# OPG142 (Core protein OPG142), Vaccinia virus [P68718]

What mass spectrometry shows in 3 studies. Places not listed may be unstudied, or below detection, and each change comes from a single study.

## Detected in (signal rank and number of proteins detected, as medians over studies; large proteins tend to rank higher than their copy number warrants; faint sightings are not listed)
• THP-1 macrophages (Homo sapiens with Vaccinia virus) | rank 3300 of 7200 (1 study)

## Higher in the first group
• vaccinia virus 12 h vs 18 h mock [human HFFF-TERT fibroblasts]: 27-fold (n=3)
• vaccinia virus 18 h vs 18 h mock [human HFFF-TERT fibroblasts]: 50-fold (n=3)
• C6L-deleted vs wild-type vaccinia virus infection (12 h) [human HFFF-TERT fibroblasts]: 1.6-fold (n=3)
• vvDD-IL15 vaccinia virus infection vs mock [human PANC-1 pancreatic carcinoma cells]: 3.5-fold (n=4)
• vvDD-IL2 vaccinia virus infection vs mock [human PANC-1 pancreatic carcinoma cells]: 2.8-fold (n=4)

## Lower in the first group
• MG132 (from 2 h after infection) vs no MG132, in vaccinia virus infection at 12 h [human HFFF-TERT fibroblasts]: 2.5-fold (n=3)